**Nucleoporin NUP188 (Nup188), Rattus norvegicus**

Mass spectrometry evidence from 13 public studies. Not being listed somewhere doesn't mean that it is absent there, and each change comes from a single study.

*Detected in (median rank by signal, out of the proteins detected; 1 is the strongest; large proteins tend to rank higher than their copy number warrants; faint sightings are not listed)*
* spermatocytes: rank 440 of 4300 (1 study)
* spermatids: rank 820 of 4200 (1 study)
* heart primordium: rank 1100 of 7200 (1 study)
* Sertoli cells: rank 1000 of 4400 (1 study)
* primitive heart tube: rank 1300 of 7100 (1 study)
* INS-1E cells: rank 2700 of 10000 (1 study)
* cultured neuronal cells: rank 2700 of 6300 (1 study)
* astrocytes: rank 2300 of 3700 (1 study)
* atrial cardiomyocytes: rank 2700 of 4400 (1 study)
* INS-1 cells: rank 3400 of 5000 (1 study)
* heart: rank 4000 of 6700 (1 study)
* bone marrow mesenchymal stromal cells: rank 4300 of 7300 (1 study)
* NR8383 cells: rank 4200 of 6000 (1 study)
* neurointermediate lobe of pituitary: rank 4800 of 7000 (1 study)
* hippocampus: rank 5900 of 8900 (2 studies, 5500 to 6200)

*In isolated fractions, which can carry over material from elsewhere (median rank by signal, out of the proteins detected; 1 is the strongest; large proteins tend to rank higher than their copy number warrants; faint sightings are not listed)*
* INS-1E cells, nucleus: rank 470 of 9300 (1 study)

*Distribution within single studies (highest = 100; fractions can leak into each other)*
* fractions of INS-1E cells: nucleus 100, whole 6, cytoplasm 4, membranes 1

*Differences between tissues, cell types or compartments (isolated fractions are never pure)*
* Rattus norvegicus INS-1E cells; cytoplasm vs total lysate: 2× lower (n=3)
* Rattus norvegicus INS-1E cells; membrane fraction vs total lysate: 5.5× lower (n=3)
* Rattus norvegicus INS-1E cells; nucleus vs total lysate: 14× higher (n=3)